Transmembrane protein 11, mitochondrial (tmem11) in Danio rerio [Q6NWH5]

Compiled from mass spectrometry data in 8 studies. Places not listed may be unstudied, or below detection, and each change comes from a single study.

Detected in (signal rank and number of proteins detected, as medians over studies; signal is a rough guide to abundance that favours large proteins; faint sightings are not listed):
ventricle; rank 1300 of 5000 (1 study)
brain; rank 530 of 800 (1 study)
larval trunk; rank 1600 of 6800 (1 study)
atrium; rank 1600 of 5300 (1 study)
sperm; rank 1500 of 4700 (1 study)
liver; rank 2000 of 5200 (1 study)
PAC2 cells; rank 2400 of 6400 (1 study)
embryo; rank 2700 of 7700 (1 study)
larva; rank 3600 of 6000 (1 study)